== Desmocollin-3 (DSC3) in Homo sapiens [Q14574] ==

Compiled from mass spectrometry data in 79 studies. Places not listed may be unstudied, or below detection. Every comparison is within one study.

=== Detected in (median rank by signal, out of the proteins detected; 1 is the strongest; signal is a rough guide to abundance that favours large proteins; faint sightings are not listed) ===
- organotypic epidermis; rank 100 of 6700 (1 study)
- epidermal keratinocytes; rank 80 of 3400 (2 studies, 43 to 120)
- stratum corneum; rank 74 of 1800 (2 studies, 19 to 130)
- skin epidermis; rank 30 of 240 (1 study)
- epidermis; rank 70 of 1000 (5 studies, 28 to 580)
- sweat; rank 120 of 920 (2 studies, 110 to 120)
- skin; rank 180 of 1800 (16 studies, middle half 130 to 310)
- skin organoid epidermis; rank 440 of 7100 (1 study)
- epidermis of skin equivalent; rank 340 of 3700 (1 study)
- head and neck squamous cell carcinoma tumor; rank 530 of 9200 (1 study)
- gingiva; rank 230 of 1400 (1 study)
- esophageal epithelium; rank 350 of 2500 (1 study)
- oral squamous cell carcinoma; rank 480 of 4600 (1 study)
- esophagus; rank 420 of 2800 (6 studies, 100 to 1200)
- hair shaft; rank 200 of 440 (2 studies, 160 to 240)
- skin dermal-epidermal junction; rank 320 of 920 (1 study)
- saliva (microbial community with Homo sapiens); rank 400 of 1100 (1 study)
- N/TERT-1 keratinocytes; rank 1000 of 6900 (1 study)
- SCC-25 cells; rank 930 of 3300 (1 study)
- saliva; rank 500 of 860 (2 studies, 440 to 560)
- HaCaT cells; rank 1100 of 3900 (5 studies, 910 to 2900)
- melanoma; rank 1400 of 6100 (2 studies, 940 to 1900)
- oral squamous cell carcinoma tissue; rank 810 of 1700 (1 study)
- SCaBER cells; rank 1500 of 5400 (1 study)
- sputum; rank 1200 of 2000 (1 study)
- gingival crevicular fluid (Homo sapiens with microbial community); rank 1400 of 2500 (1 study)
- tumor interstitial fluid; rank 1400 of 2200 (1 study)
- tonsil; rank 2200 of 5000 (1 study)
- keratinocytes; rank 2100 of 4200 (5 studies, 1600 to 2500)
- melanoma tumor; rank 1800 of 2700 (1 study)
- OKF6/TERT1 cells; rank 2400 of 4100 (1 study)
- N/TERT keratinocytes; rank 3000 of 4700 (1 study)
- skin tumor; rank 3600 of 6500 (1 study)
- HepG2 cells; rank 4600 of 8700 (2 studies, 4100 to 5200)
- MCF7 cells; rank 5100 of 8300 (1 study)

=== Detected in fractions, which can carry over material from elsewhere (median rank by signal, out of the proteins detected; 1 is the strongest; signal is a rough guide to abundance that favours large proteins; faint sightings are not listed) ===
- HaCaT cells, culture medium; rank 15 of 1100 (3 studies, 4 to 160)
- keratinocytes, culture medium; rank 60 of 1400 (2 studies, 32 to 88)
- skin, soluble ECM extract; rank 48 of 700 (1 study)
- HaCaT cells, cell surface; rank 68 of 1100 (1 study)
- skin, amyloid fibril extract; rank 140 of 1900 (1 study)
- keratinocytes, integrin adhesion complexes; rank 230 of 1500 (1 study)
- N/TERT keratinocytes, culture medium; rank 190 of 740 (1 study)
- N/TERT keratinocytes, cell surface; rank 520 of 2800 (1 study)

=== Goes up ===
- day 17 of differentiation vs day 0 [human induced pluripotent stem cells differentiated into keratinocytes in culture]: 3.9× (n=5)
- passage 0 vs day 17 of differentiation [human induced pluripotent stem cells differentiated into keratinocytes in culture]: 2.3× (n=5)

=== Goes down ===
- toxic epidermal necrolysis vs healthy skin [pan-cytokeratin-positive keratinocytes laser-microdissected from FFPE skin biopsies of people]: 1.6× (n=5)
- Barrett's esophagus vs normal esophagus [esophageal biopsies from humans]: 2.1× (n=5)

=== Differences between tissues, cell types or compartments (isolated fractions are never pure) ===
- cultured fibroblasts vs cultured keratinocytes [Homo sapiens]: quantified only in keratinocytes (n=5)
- SCC-25 cells vs HSC-6 cells [Homo sapiens]: 7× higher (n=3)